**Proteins in small extracellular vesicles from human adipose-derived mesenchymal stem cell culture medium**

Commercial human adipose-derived mesenchymal stromal cells were grown in serum-free medium for two days without stimulation. Small extracellular vesicles were recovered from the conditioned medium by low-speed centrifugation, 0.22 µm filtration and two rounds of ultracentrifugation. This unstimulated material serves as the baseline for vesicles from cells pre-conditioned with interferon-γ, a cytokine studied as a way to make these vesicles more anti-inflammatory for treating liver fibrosis.

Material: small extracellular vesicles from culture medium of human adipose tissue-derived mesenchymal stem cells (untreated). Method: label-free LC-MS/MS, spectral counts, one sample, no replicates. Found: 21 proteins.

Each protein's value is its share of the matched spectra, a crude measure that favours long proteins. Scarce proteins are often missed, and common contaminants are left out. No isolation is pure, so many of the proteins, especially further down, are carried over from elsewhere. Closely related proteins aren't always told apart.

Collagen alpha-3(VI) chain (COL6A3): 580000 ppm, annotated in: secreted and extracellular space; Fibronectin (FN1): 160000 ppm, annotated in: secreted and extracellular space; Collagen alpha-1(VI) chain (COL6A1): 140000 ppm, annotated in: secreted and extracellular space; Collagen alpha-2(VI) chain (COL6A2): 68000 ppm, annotated in: secreted and extracellular space; Histone H2A type 1-B/E (H2AC4): 8400 ppm, annotated in: nucleus and chromosome; Transforming growth factor-beta-induced protein ig-h3 (TGFBI): 7500 ppm, annotated in: secreted and extracellular space; Actin, cytoplasmic 2 (ACTG1): 7000 ppm, annotated in: cytoplasm and cytoskeleton; Aminopeptidase N (ANPEP): 7000 ppm, annotated in: cell membrane; Histone H4 (H4C1): 4200 ppm, annotated in: nucleus and chromosome; Collagen alpha-2(I) chain (COL1A2): 3300 ppm, annotated in: secreted and extracellular space; Lactadherin (MFGE8): 2800 ppm, annotated in: membrane and secreted; Heat shock 70 kDa protein 1A (HSPA1A): 2800 ppm, annotated in: cytoplasm and nucleus; Collagen alpha-1(I) chain (COL1A1): 2300 ppm, annotated in: secreted and extracellular space.
Annexin A2 (ANXA2): 1900 ppm, annotated in: secreted and extracellular space; Elongation factor 1-alpha 1 (EEF1A1): 1900 ppm, annotated in: cytoplasm and nucleus; Heat shock cognate 71 kDa protein (HSPA8): 1900 ppm, annotated in: cytoplasm and melanosome; Annexin A5 (ANXA5): 1900 ppm; Versican core protein (VCAN): 1400 ppm, annotated in: secreted and extracellular space; Annexin A6 (ANXA6): 1400 ppm, annotated in: cytoplasm and melanosome; Ubiquitin-ribosomal protein eL40 fusion protein (UBA52): 1400 ppm, annotated in: cytoplasm and nucleus; Histone H2B type 3-B (H2BC26): 1400 ppm, annotated in: nucleus and chromosome.

Extracellular matrix proteins lead the list, especially the three collagen VI chains and fibronectin. Such proteins often co-sediment with vesicles during ultracentrifugation. Vesicle-associated proteins also appear, including annexins A2, A5 and A6, lactadherin and the heat shock proteins, along with aminopeptidase N (CD13), a surface marker of mesenchymal stromal cells. Values are each protein's percentage share of the sample's molecular-weight-normalized spectral counts, not absolute amounts.